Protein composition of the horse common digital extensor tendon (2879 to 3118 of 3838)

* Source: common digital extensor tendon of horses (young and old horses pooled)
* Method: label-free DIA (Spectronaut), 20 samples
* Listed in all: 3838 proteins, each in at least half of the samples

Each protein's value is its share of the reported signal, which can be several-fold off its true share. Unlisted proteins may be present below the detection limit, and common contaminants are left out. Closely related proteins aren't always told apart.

EDIL3 (EGF like repeats and discoidin domains 3): 11 ppm, detected in 19 of 20; COX7A1 (Cytochrome c oxidase subunit 7A1, mitochondrial): 11 ppm, detected in 15 of 20; EMC1 (ER membrane protein complex subunit 1): 11 ppm; COQ8B (Coenzyme Q8B): 11 ppm, detected in 19 of 20; NT5C2 (5'-nucleotidase, cytosolic II): 11 ppm, detected in 17 of 20; GAA (Lysosomal alpha-glucosidase): 11 ppm; DHX9 (RNA helicase): 11 ppm, detected in 15 of 20; SNX33 (Sorting nexin): 11 ppm, detected in 16 of 20; TSPAN6 (Tetraspanin): 11 ppm; NMNAT1 (Nicotinamide nucleotide adenylyltransferase 1): 11 ppm, detected in 11 of 20; GNG2 (Guanine nucleotide-binding protein subunit gamma): 11 ppm, detected in 10 of 20; RECK (Reversion inducing cysteine rich protein with kazal motifs): 11 ppm; TIMM22 (Mitochondrial import inner membrane translocase subunit TIM22): 11 ppm, detected in 18 of 20; LIMD1 (LIM domain-containing protein 1): 11 ppm, detected in 19 of 20; CNPY4 (Canopy FGF signaling regulator 4): 11 ppm, detected in 12 of 20; CAPN5 (Calpain 5): 11 ppm, detected in 19 of 20; EPHX2 (Epoxide hydrolase 2): 10 ppm, detected in 18 of 20; MSRA (peptide-methionine (S)-S-oxide reductase): 10 ppm, detected in 18 of 20; MEMO1 (Protein MEMO1): 10 ppm, detected in 17 of 20.
NCK2 (Cytoplasmic protein): 10 ppm, detected in 18 of 20; NGLY1 (Peptide-N(4)-(N-acetyl-beta-glucosaminyl)asparagine amidase): 10 ppm, detected in 14 of 20; CLASP1 (Cytoplasmic linker associated protein 1): 10 ppm, detected in 19 of 20; IGFBP3 (Insulin-like growth factor-binding protein 3): 10 ppm, detected in 12 of 20; CAP2 (Adenylyl cyclase-associated protein): 10 ppm; DERA (deoxyribose-phosphate aldolase): 10 ppm, detected in 19 of 20; LOC100068297 (Uncharacterized protein): 10 ppm, detected in 13 of 20; ATP5F1D (ATP synthase F1 subunit delta): 10 ppm; USP9X (ubiquitinyl hydrolase 1): 10 ppm, detected in 17 of 20; STT3B (dolichyl-diphosphooligosaccharide--protein glycotransferase): 10 ppm, detected in 18 of 20; FAHD1 (Acylpyruvase FAHD1, mitochondrial): 10 ppm, detected in 16 of 20; POLR2B (DNA-directed RNA polymerase): 10 ppm, detected in 14 of 20; LTBP1 (Latent transforming growth factor beta binding protein 1): 10 ppm; NFIA (Nuclear factor 1): 10 ppm, detected in 19 of 20; SERPINA7 (Thyroxine-binding globulin): 10 ppm, detected in 18 of 20; NSUN2 (tRNA (cytosine(34)-C(5))-methyltransferase): 10 ppm; NEXN (Nexilin F-actin binding protein): 10 ppm, detected in 17 of 20; FDXR (NADPH:adrenodoxin oxidoreductase, mitochondrial): 10 ppm, detected in 17 of 20; MAP2K3 (mitogen-activated protein kinase kinase): 10 ppm, detected in 17 of 20.
CTNNBL1 (Catenin beta like 1): 10 ppm, detected in 19 of 20; ANKRD13A (Ankyrin repeat domain 13A): 10 ppm; AKT2 (non-specific serine/threonine protein kinase): 10 ppm, detected in 16 of 20; FAT4 (FAT atypical cadherin 4): 10 ppm, detected in 16 of 20; REM1 (GTP-binding protein): 10 ppm, detected in 16 of 20; HPF1 (Histone PARylation factor 1): 10 ppm, detected in 16 of 20; LBR (Delta(14)-sterol reductase LBR): 10 ppm, detected in 18 of 20; OTUD6B (ubiquitinyl hydrolase 1): 10 ppm, detected in 14 of 20; FAM151B (Family with sequence similarity 151 member B): 10 ppm, detected in 19 of 20; WNK1 (non-specific serine/threonine protein kinase): 10 ppm, detected in 16 of 20; MT-ND5 (NADH-ubiquinone oxidoreductase chain 5): 10 ppm, detected in 15 of 20; SLC25A10 (Solute carrier family 25 member 10): 10 ppm, detected in 16 of 20; CALHM2 (Calcium homeostasis modulator family member 2): 10 ppm, detected in 17 of 20; SNRPB2 (Small nuclear ribonucleoprotein polypeptide B2): 10 ppm, detected in 18 of 20; OSGEP (N(6)-L-threonylcarbamoyladenine synthase): 10 ppm, detected in 18 of 20; CASTOR2 (Cytosolic arginine sensor for mTORC1 subunit 2): 10 ppm, detected in 16 of 20; DIP2A (Disco interacting protein 2 homolog A): 10 ppm, detected in 13 of 20; HEXA (Beta-hexosaminidase): 10 ppm, detected in 18 of 20; MTX1 (Metaxin-1): 10 ppm, detected in 14 of 20.
ACE (Angiotensin-converting enzyme): 10 ppm, detected in 18 of 20; F9 (Coagulation factor IX): 10 ppm, detected in 19 of 20; MCEE (Methylmalonyl-CoA epimerase): 10 ppm, detected in 19 of 20; SNX15 (Sorting nexin 15): 10 ppm, detected in 15 of 20; EXOSC2 (Exosome component 2): 10 ppm; ACOT8 (palmitoyl-CoA hydrolase): 10 ppm, detected in 16 of 20; RNF2 (E3 ubiquitin-protein ligase RING2): 10 ppm, detected in 19 of 20; RAB38 (Ras-related protein Rab): 10 ppm, detected in 14 of 20; PLXNA1 (Plexin A1): 10 ppm, detected in 18 of 20; CCDC25 (Coiled-coil domain-containing protein 25): 10 ppm, detected in 18 of 20; DDX39A (RNA helicase): 10 ppm; TRIR (Telomerase RNA component interacting RNase): 10 ppm, detected in 10 of 20; STK26 (non-specific serine/threonine protein kinase): 10 ppm, detected in 10 of 20; ABCF1 (ATP binding cassette subfamily F member 1): 10 ppm; TMEM30A (Cell cycle control protein 50A): 10 ppm, detected in 18 of 20; SAT2 (Spermidine/spermine N1-acetyltransferase family member 2): 10 ppm, detected in 17 of 20; CYBB (Cytochrome b-245 heavy chain): 10 ppm, detected in 10 of 20; RUFY1 (RUN and FYVE domain containing 1): 10 ppm; SDR39U1 (Short chain dehydrogenase/reductase family 39U member 1): 10 ppm, detected in 17 of 20.
STK3 (Serine/threonine-protein kinase 3): 10 ppm, detected in 18 of 20; SUGT1 (SGT1 homolog, MIS12 kinetochore complex assembly cochaperone): 10 ppm, detected in 19 of 20; PAF1 (RNA polymerase II-associated factor 1 homolog): 10 ppm, detected in 15 of 20; MPRIP (Myosin phosphatase Rho interacting protein): 10 ppm, detected in 18 of 20; DAP (Death associated protein): 10 ppm, detected in 19 of 20; CDC42EP4 (CDC42 effector protein 4): 10 ppm, detected in 15 of 20; GOLPH3 (Golgi phosphoprotein 3): 9.9 ppm, detected in 14 of 20; ATG7 (Ubiquitin-like modifier-activating enzyme ATG7): 9.9 ppm, detected in 19 of 20; CLIP1 (CAP-Gly domain containing linker protein 1): 9.9 ppm; COMMD1 (COMM domain-containing protein 1): 9.9 ppm, detected in 12 of 20; WASHC4 (WASH complex subunit 4): 9.9 ppm, detected in 16 of 20; CYP2C111 (Cytochrome P450 family 2 subfamily C member 111): 9.8 ppm; BTF3 (Transcription factor BTF3): 9.8 ppm; ZFYVE21 (Zinc finger FYVE-type containing 21): 9.8 ppm, detected in 17 of 20; MAP4K4 (non-specific serine/threonine protein kinase): 9.8 ppm, detected in 18 of 20; ARIH1 (RBR-type E3 ubiquitin transferase): 9.8 ppm, detected in 18 of 20; RAVER1 (Ribonucleoprotein, PTB binding 1): 9.8 ppm, detected in 19 of 20; BCL2L1 (Bcl-2-like protein 1): 9.8 ppm, detected in 14 of 20; RBM12 (RNA binding motif protein 12): 9.8 ppm, detected in 19 of 20.
DNASE1L1 (Deoxyribonuclease-1-like 1): 9.8 ppm, detected in 14 of 20; PSMD6 (26S proteasome non-ATPase regulatory subunit 6): 9.8 ppm; ZRANB2 (Zinc finger Ran-binding domain-containing protein 2): 9.8 ppm, detected in 19 of 20; POLR1C (DNA-directed RNA polymerases I and III subunit RPAC1): 9.8 ppm, detected in 15 of 20; COQ6 (Ubiquinone biosynthesis monooxygenase COQ6, mitochondrial): 9.8 ppm; LOC100050322 (Glutathione S-transferase theta-1): 9.8 ppm, detected in 16 of 20; RPAP3 (RNA polymerase II-associated protein 3): 9.8 ppm, detected in 15 of 20; SRP72 (Signal recognition particle subunit SRP72): 9.7 ppm, detected in 16 of 20; NDUFB3 (NADH dehydrogenase [ubiquinone] 1 beta subcomplex subunit 3): 9.7 ppm, detected in 13 of 20; ATP6V1D (V-type proton ATPase subunit D): 9.7 ppm, detected in 19 of 20; MCCC1 (Methylcrotonyl-CoA carboxylase subunit 1): 9.7 ppm, detected in 12 of 20; YIF1B (Protein YIF1): 9.7 ppm, detected in 16 of 20; LGMN (Legumain): 9.7 ppm, detected in 19 of 20; CHRDL1 (Chordin like 1): 9.7 ppm, detected in 18 of 20; OSBPL1A (Oxysterol-binding protein): 9.7 ppm; DEGS1 (Sphingolipid delta(4)-desaturase DES1): 9.7 ppm, detected in 19 of 20; A0A3Q2HAH3 (Peptidoglycan recognition protein 2): 9.7 ppm, detected in 14 of 20; UBFD1 (Ubiquitin family domain containing 1): 9.6 ppm, detected in 12 of 20; MSI2 (Musashi RNA binding protein 2): 9.6 ppm, detected in 19 of 20.
MAP2K6 (mitogen-activated protein kinase kinase): 9.6 ppm, detected in 15 of 20; CLIC5 (Chloride intracellular channel protein): 9.6 ppm, detected in 12 of 20; BCAP31 (B-cell receptor-associated protein): 9.6 ppm; SMARCA5 (SWI/SNF related, matrix associated, actin dependent regulator of chromatin, subfamily a, member 5): 9.6 ppm, detected in 13 of 20; DRG1 (Developmentally regulated GTP binding protein 1): 9.6 ppm; TNS3 (Tensin 3): 9.6 ppm, detected in 16 of 20; SSPN (Sarcospan): 9.6 ppm, detected in 11 of 20; TRNT1 (tRNA nucleotidyl transferase 1): 9.6 ppm; GJA1 (Gap junction protein): 9.6 ppm, detected in 16 of 20; MTREX (Mtr4 exosome RNA helicase): 9.6 ppm, detected in 16 of 20; MCCC2 (methylcrotonoyl-CoA carboxylase): 9.6 ppm, detected in 10 of 20; EPHB3 (Ephrin type-B receptor 3): 9.6 ppm, detected in 16 of 20; MRRF (Mitochondrial ribosome recycling factor): 9.6 ppm, detected in 18 of 20; TBCD (Tubulin-specific chaperone D): 9.5 ppm, detected in 18 of 20; PRPF3 (U4/U6 small nuclear ribonucleoprotein Prp3): 9.5 ppm, detected in 15 of 20; NECTIN1 (Nectin cell adhesion molecule 1): 9.5 ppm, detected in 14 of 20; MEOX1 (Homeobox protein MOX-1): 9.5 ppm, detected in 10 of 20; PHF5A (PHD finger protein 5A): 9.5 ppm, detected in 18 of 20; DIAPH1 (Diaphanous related formin 1): 9.5 ppm.
CMTM6 (CKLF like MARVEL transmembrane domain containing 6): 9.5 ppm, detected in 13 of 20; TMEM231 (Transmembrane protein 231): 9.5 ppm, detected in 17 of 20; THEM4 (Acyl-coenzyme A thioesterase THEM4): 9.5 ppm; MVK (Mevalonate kinase): 9.5 ppm, detected in 18 of 20; DDX46 (ATP-dependent RNA helicase): 9.5 ppm, detected in 13 of 20; PDCL3 (Phosducin-like protein 3): 9.5 ppm, detected in 15 of 20; ST3GAL6 (Type 2 lactosamine alpha-2,3-sialyltransferase): 9.5 ppm, detected in 13 of 20; PPIF (Peptidyl-prolyl cis-trans isomerase): 9.5 ppm, detected in 15 of 20; FAF2 (Fas associated factor family member 2): 9.4 ppm; CLN5 (CLN5 intracellular trafficking protein): 9.4 ppm, detected in 13 of 20; COLGALT1 (procollagen galactosyltransferase): 9.4 ppm, detected in 12 of 20; TRAPPC5 (Trafficking protein particle complex subunit 5): 9.4 ppm, detected in 12 of 20; LAGE3 (L antigen family member 3): 9.4 ppm, detected in 18 of 20; DIS3 (DIS3 homolog, exosome endoribonuclease and 3'-5' exoribonuclease): 9.4 ppm; ZBTB8OS (Protein archease): 9.4 ppm, detected in 16 of 20; INF2 (Inverted formin 2): 9.4 ppm; PPP4C (Serine/threonine-protein phosphatase): 9.4 ppm, detected in 19 of 20; UBE2G1 (E2 ubiquitin-conjugating enzyme): 9.3 ppm, detected in 17 of 20; NEGR1 (Neuronal growth regulator 1): 9.3 ppm.
GOLT1B (Golgi transport 1B): 9.3 ppm; FCSK (Fucose kinase): 9.3 ppm, detected in 13 of 20; HNRNPLL (Heteroous nuclear ribonucleoprotein L like): 9.3 ppm, detected in 18 of 20; PNPT1 (polyribonucleotide nucleotidyltransferase): 9.3 ppm, detected in 17 of 20; PRPF40A (Pre-mRNA processing factor 40 homolog A): 9.3 ppm, detected in 14 of 20; CDC42EP1 (CDC42 effector protein 1): 9.3 ppm, detected in 12 of 20; PLEKHA2 (Pleckstrin homology domain containing A2): 9.3 ppm, detected in 17 of 20; EIPR1 (EARP and GARP complex-interacting protein 1): 9.3 ppm, detected in 17 of 20; PYM1 (PYM homolog 1, exon junction complex associated factor): 9.3 ppm, detected in 18 of 20; MYD88 (Myeloid differentiation primary response protein MyD88): 9.3 ppm, detected in 17 of 20; CCDC97 (Coiled-coil domain containing 97): 9.3 ppm, detected in 19 of 20; ENG (Endoglin): 9.2 ppm, detected in 19 of 20; INPP1 (Inositol polyphosphate-1-phosphatase): 9.2 ppm; NUP35 (Nucleoporin NUP53): 9.2 ppm, detected in 15 of 20; WARS2 (tryptophan--tRNA ligase): 9.2 ppm, detected in 12 of 20; PRUNE1 (Prune exopolyphosphatase 1): 9.2 ppm, detected in 15 of 20; ADPGK (ADP dependent glucokinase): 9.2 ppm; OPA1 (Dynamin-like 120 kDa protein, mitochondrial): 9.2 ppm; NPC1 (NPC intracellular cholesterol transporter 1): 9.2 ppm, detected in 17 of 20.
PPP6C (Serine/threonine-protein phosphatase): 9.2 ppm, detected in 16 of 20; TP53I11 (Tumor protein p53-inducible protein 11): 9.2 ppm, detected in 10 of 20; SEC24A (SEC24 homolog A, COPII coat complex component): 9.1 ppm, detected in 16 of 20; ZFAND2B (Zinc finger AN1-type containing 2B): 9.1 ppm, detected in 16 of 20; TIGD5 (Tigger transposable element derived 5): 9.1 ppm, detected in 17 of 20; CHORDC1 (Cysteine and histidine-rich domain-containing protein 1): 9.1 ppm, detected in 17 of 20; SLC2A1 (Solute carrier family 2 member 1): 9.1 ppm, detected in 17 of 20; ADISSP (Adipose-secreted signaling protein): 9.1 ppm, detected in 15 of 20; CMPK2 (Cytidine/uridine monophosphate kinase 2): 9.1 ppm, detected in 17 of 20; AFDN (Afadin, adherens junction formation factor): 9.1 ppm; RABGGTA (Geranylgeranyl transferase type-2 subunit alpha): 9.1 ppm, detected in 13 of 20; CBR4 (3-ketoacyl-[acyl-carrier-protein] reductase beta subunit): 9.1 ppm, detected in 16 of 20; NUMB (Protein numb homolog): 9.1 ppm, detected in 11 of 20; PTPN9 (Protein tyrosine phosphatase non-receptor type 9): 9.1 ppm, detected in 19 of 20; DPP7 (Dipeptidyl peptidase 7): 9.1 ppm, detected in 18 of 20; DTNB (Dystrobrevin): 9.1 ppm, detected in 10 of 20; LOC100050034 (Lipocalin/cytosolic fatty-acid binding domain-containing protein): 9 ppm, detected in 12 of 20; APPL2 (Adaptor protein, phosphotyrosine interacting with PH domain and leucine zipper 2): 9 ppm, detected in 18 of 20; PPP2CB (Serine/threonine-protein phosphatase): 9 ppm, detected in 11 of 20.
NFKB1 (Nuclear factor NF-kappa-B p105 subunit): 9 ppm; XRCC6 (X-ray repair cross complementing 6): 9 ppm, detected in 18 of 20; CENPV (Centromere protein V): 9 ppm, detected in 14 of 20; RAB3GAP2 (RAB3 GTPase activating non-catalytic protein subunit 2): 9 ppm, detected in 13 of 20; PLCB1 (1-phosphatidylinositol 4,5-bisphosphate phosphodiesterase): 9 ppm, detected in 16 of 20; COPS7A (COP9 signalosome subunit 7A): 9 ppm, detected in 19 of 20; KCNAB2 (Voltage-gated potassium channel subunit beta-1): 9 ppm, detected in 18 of 20; GRN (Granulin): 9 ppm, detected in 18 of 20; STAT5A (Signal transducer and activator of transcription): 8.9 ppm, detected in 13 of 20; VPS13C (Vacuolar protein sorting 13 homolog C): 8.9 ppm, detected in 19 of 20; EXOSC3 (Ribosomal RNA-processing protein 40): 8.9 ppm; PPP4R1 (Protein phosphatase 4 regulatory subunit 1): 8.9 ppm, detected in 13 of 20; EIF2B4 (Translation initiation factor eIF-2B subunit delta): 8.9 ppm, detected in 12 of 20; PPP1R8 (Protein phosphatase 1 regulatory subunit 8): 8.9 ppm, detected in 18 of 20; PPP1R14B (Protein phosphatase 1 regulatory subunit 14): 8.9 ppm, detected in 15 of 20; COL5A1 (Collagen type V alpha 1 chain): 8.9 ppm; ZSWIM8 (Zinc finger SWIM-type containing 8): 8.9 ppm, detected in 12 of 20; FXR1 (RNA-binding protein FXR1): 8.9 ppm, detected in 18 of 20; SLC1A5 (Amino acid transporter): 8.9 ppm, detected in 17 of 20.
SMAD1 (Mothers against decapentaplegic homolog): 8.9 ppm; SLC25A20 (Solute carrier family 25 member 20): 8.9 ppm, detected in 19 of 20; TOR1AIP2 (Torsin 1A interacting protein 2): 8.8 ppm, detected in 17 of 20; MBLAC1 (Metallo-beta-lactamase domain-containing protein 1): 8.8 ppm, detected in 14 of 20; CUL4B (Cullin 4B): 8.8 ppm, detected in 16 of 20; GYS1 (Glycogen [starch] synthase): 8.8 ppm, detected in 14 of 20; GAS6 (Vitamin K-dependent protein S): 8.8 ppm; SRRM2 (Serine/arginine repetitive matrix 2): 8.8 ppm, detected in 17 of 20; ASPSCR1 (ASPSCR1 tether for SLC2A4, UBX domain containing): 8.8 ppm, detected in 14 of 20; H6PD (Hexose-6-phosphate dehydrogenase/glucose 1-dehydrogenase): 8.8 ppm, detected in 18 of 20; NCLN (Nicalin): 8.8 ppm, detected in 18 of 20; YAP1 (Yes1 associated transcriptional regulator): 8.8 ppm; SMAD3 (Mothers against decapentaplegic homolog): 8.8 ppm, detected in 18 of 20; TNPO2 (Transportin 2): 8.8 ppm, detected in 17 of 20; SRSF11 (Serine and arginine rich splicing factor 11): 8.8 ppm, detected in 18 of 20; PTPRS (protein-tyrosine-phosphatase): 8.8 ppm, detected in 19 of 20; B3GLCT (Beta 3-glucosyltransferase): 8.7 ppm, detected in 17 of 20; SDF2L1 (Stromal cell derived factor 2 like 1): 8.7 ppm, detected in 18 of 20; MRPL46 (Large ribosomal subunit protein mL46): 8.7 ppm, detected in 12 of 20.
TERF2IP (Telomeric repeat-binding factor 2-interacting protein 1): 8.7 ppm, detected in 12 of 20; SDK1 (Sidekick cell adhesion molecule 1): 8.7 ppm, detected in 13 of 20; CTCF (CCCTC-binding factor): 8.7 ppm, detected in 13 of 20; PALMD (Palmdelphin): 8.7 ppm, detected in 19 of 20; PLXND1 (Plexin D1): 8.7 ppm, detected in 17 of 20; TAF15 (TATA-box binding protein associated factor 15): 8.7 ppm, detected in 17 of 20; BCCIP (BRCA2 and CDKN1A-interacting protein): 8.7 ppm, detected in 19 of 20; ABCA6 (ATP binding cassette subfamily A member 6): 8.7 ppm; GOLGA7 (Golgin subfamily A member 7): 8.7 ppm, detected in 16 of 20; COMMD10 (COMM domain containing 10): 8.7 ppm; PAOX (Polyamine oxidase): 8.7 ppm, detected in 17 of 20; POLR2E (RNA polymerase II, I and III subunit E): 8.7 ppm, detected in 12 of 20.